# CDH5 – Cadherin-5 in Gallus gallus

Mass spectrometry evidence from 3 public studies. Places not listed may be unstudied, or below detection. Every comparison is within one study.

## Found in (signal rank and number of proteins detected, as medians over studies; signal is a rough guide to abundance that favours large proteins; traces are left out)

• bursa of Fabricius (Gallus gallus with Reticuloendotheliosis virus)  no. 2400 of 5600 (1 study)
• brain  no. 3500 of 6300 (1 study)

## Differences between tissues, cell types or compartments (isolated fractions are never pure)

• migrasomes (collagen) vs cell body — Gallus gallus embryo cells — 3.4x higher (n=3)
• migrasomes (trypsin) vs cell body — Gallus gallus embryo cells — 2.7x higher (n=2)